**Mus musculus Rfx2 DNA-binding protein RFX2 [P48379]**

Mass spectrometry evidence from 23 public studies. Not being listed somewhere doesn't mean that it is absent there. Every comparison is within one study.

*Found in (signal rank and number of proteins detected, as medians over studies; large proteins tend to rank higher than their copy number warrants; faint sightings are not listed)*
  round spermatids [no. 1500 of 6100 (2 studies, 880 to 2100)]
  testis [no. 3600 of 8400 (3 studies, 3000 to 6000)]
  embryonic stem cells [no. 3400 of 6800 (7 studies, 2600 to 5000)]
  thymus [no. 4200 of 8000 (1 study)]
  CGR8 cells [no. 4100 of 6000 (1 study)]

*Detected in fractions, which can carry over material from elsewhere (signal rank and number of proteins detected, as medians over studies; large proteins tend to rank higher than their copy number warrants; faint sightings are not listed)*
  embryonic stem cells, chromatin [no. 2100 of 7900 (1 study)]

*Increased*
  2i + LIF medium vs serum + LIF medium — chromatin purified by SPACE from 46C mouse embryonic stem cells — 3.4-fold (n=2)
  2i + LIF medium vs serum + LIF medium — 46C mouse embryonic stem cells — 1.5-fold (n=2)
  early pachytene vs zygotene spermatocytes — sorted male germ cells from mouse testis — 5.2-fold (n=3)
  early diplotene vs late pachytene spermatocytes — sorted male germ cells from mouse testis — 1.6-fold (n=3)

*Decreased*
  24 h of epiblast-like cell induction vs untreated — mouse embryonic stem cells (E14TG2a) differentiated towards epiblast-like cells — 1.6-fold (n=4)
  48 h of epiblast-like cell induction vs untreated — mouse embryonic stem cells (E14TG2a) differentiated towards epiblast-like cells — 4.3-fold (n=4)
  48 h vs 0 h — mouse embryonic stem cell-derived gastruloids — quantified only in 0 h (n=3)
  72 h vs 0 h — mouse embryonic stem cell-derived gastruloids — quantified only in 0 h (n=3)
  96 h vs 0 h — mouse embryonic stem cell-derived gastruloids — quantified only in 0 h (n=3)
  120 h vs 0 h — mouse embryonic stem cell-derived gastruloids — quantified only in 0 h (n=3)
  CMTR1 conditional knockout (Emx1-Cre) vs wild type — hippocampus of 10-week-old male mice — 2.2-fold (n=4)
  Slc6a6 (TauT) knockout vs wild type — Lin-negative leukemia stem cells sorted from spleens of leukemic mice — 1.5-fold (n=5)
  8F mini-oocytes (day 21) vs in vivo fully grown oocytes — oocyte-like cells (mini-oocytes) induced in culture from mouse embryonic stem cells vs fully grown oocytes collected from ovaries of mice — quantified only in In vivo oocytes (n=3)

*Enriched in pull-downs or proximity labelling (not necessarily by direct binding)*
  Klf2 pull-down vs control pull-down — nuclear extracts of mouse embryonic stem cells incubated with beads — 3.4-fold (n=2, technical repeats)
  TRF2 ChIP vs IgG ChIP — ChIP pull-downs of crosslinked chromatin from mouse R1E embryonic stem cells — quantified only in TRF2 ChIP (n=4)

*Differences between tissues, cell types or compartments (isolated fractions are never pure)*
  nucleus vs whole cell input — mouse neural stem cells — 2.6-fold higher (n=4)

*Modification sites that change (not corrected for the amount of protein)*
  S26 phosphorylation (P48379): 72 h of epiblast-like cell induction vs untreated — mouse embryonic stem cells (E14TG2a) differentiated towards epiblast-like cells — quantified only in 0 min (n=4)
  S689 phosphorylation (P48379): 72 h of epiblast-like cell induction vs untreated — mouse embryonic stem cells (E14TG2a) differentiated towards epiblast-like cells — quantified only in 0 min (n=4)